== Transcription factor CP2-like protein 1 (Tfcp2l1), Mus musculus ==

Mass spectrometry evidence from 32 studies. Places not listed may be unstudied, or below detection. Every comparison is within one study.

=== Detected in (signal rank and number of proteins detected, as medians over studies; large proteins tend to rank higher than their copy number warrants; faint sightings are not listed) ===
  blastocyst — #1700 of 4300 (2 studies, 1300 to 2100)
  pluripotent stem cells — #2300 of 7000 (1 study)
  embryonic stem cells — #2600 of 5900 (14 studies, middle half 2400 to 3300)
  gastruloids — #2600 of 5000 (1 study)
  CGR8 cells — #3200 of 6000 (1 study)
  colon epithelial cells — #4000 of 7700 (1 study)
  kidney tubules — #4500 of 6600 (1 study)
  kidney — #4700 of 7100 (4 studies, 4000 to 7100)

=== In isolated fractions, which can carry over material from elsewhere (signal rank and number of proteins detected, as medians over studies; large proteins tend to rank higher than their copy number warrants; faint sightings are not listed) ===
  embryonic stem cells, chromatin — #690 of 5700 (2 studies, 420 to 960)
  embryonic stem cells, nuclear extract — #590 of 3800 (1 study)

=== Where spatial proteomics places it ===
  nuclear chromatin — E14TG2a cells
  chromatin — E14TG2a cells

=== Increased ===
  blastocyst vs full-grown oocyte — blastocysts from C57BL/6J female x PWK/PhJ male mice, cultured in vitro from 8-cell embryos vs full-grown oocytes of C57BL/6J female mice — quantified only in Blastocyst (n=2)
  L-carnitine vs none, both under mTOR inhibitor for 2 days — single pre-implantation mouse embryos — 1.6× (n=5)
  2i + LIF medium vs serum + LIF medium — chromatin purified by SPACE from 46C mouse embryonic stem cells — 7× (n=2)
  2i + LIF medium vs serum + LIF medium — 46C mouse embryonic stem cells — 2.4× (n=2)

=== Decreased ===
  wild-type C. rodentium-attached cells (6 dpi) vs uninfected — EpCAM+ colonic epithelial cells sorted from distal colon of C57BL/6 mice — 3× (n=3)
  CRM12 C. rodentium-attached cells (6 dpi) vs uninfected — EpCAM+ colonic epithelial cells sorted from distal colon of C57BL/6 mice — 2.3× (n=3)
  6 h of epiblast-like cell induction vs untreated — mouse embryonic stem cells (E14TG2a) differentiated towards epiblast-like cells — 2× (n=4)
  24 h of epiblast-like cell induction vs untreated — mouse embryonic stem cells (E14TG2a) differentiated towards epiblast-like cells — 11× (n=4)
  48 h of epiblast-like cell induction vs untreated — mouse embryonic stem cells (E14TG2a) differentiated towards epiblast-like cells — 27× (n=4)
  72 h of epiblast-like cell induction vs untreated — mouse embryonic stem cells (E14TG2a) differentiated towards epiblast-like cells — 77× (n=4)
  XO vs XX wild type — female 1.8 XX mouse embryonic stem cells — 1.7× (n=6)
  epiblast-like cells (48 h differentiation) vs naive embryonic stem cells, both wild type — epiblast-like cells differentiated for 48 h from mouse J1 embryonic stem cells vs naive mouse J1 embryonic stem cells cultured in 2i/LIF — 4.5× (n=3)
  48 h vs 0 h — mouse embryonic stem cell-derived gastruloids — quantified only in 0 h (n=3)
  96 h vs 0 h — mouse embryonic stem cell-derived gastruloids — quantified only in 0 h (n=3)
  wild-type Citrobacter rodentium infection vs uninfected — intestinal epithelial cells isolated from the colon of mice — 1.3× (n=2)
  treated vs untreated — proximal colon of mice — 1.6× (n=8)
  early pachytene vs zygotene spermatocytes — sorted male germ cells from mouse testis — 2.4× (n=3)

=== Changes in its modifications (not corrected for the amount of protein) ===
  S146 phosphorylation (Q3UNW5): 4OHT induction of cRAF-ErT2 (2 h) vs non-induced, both with DMSO — Erk1-knockout, Erk2-null mouse embryonic stem cells expressing analogue-sensitive Erk2 Q103A and inducible cRAF-ErT2 — 2.9× higher (n=3)
  S146 phosphorylation (Q3UNW5): 1-NM-PP1 vs DMSO pretreatment, both with 4OHT induction — Erk1-knockout, Erk2-null mouse embryonic stem cells expressing analogue-sensitive Erk2 Q103A and inducible cRAF-ErT2 — 2.3× lower (n=3)
  S37 phosphorylation (Q3UNW5): 72 h of epiblast-like cell induction vs untreated — mouse embryonic stem cells (E14TG2a) differentiated towards epiblast-like cells — quantified only in 0 min (n=4)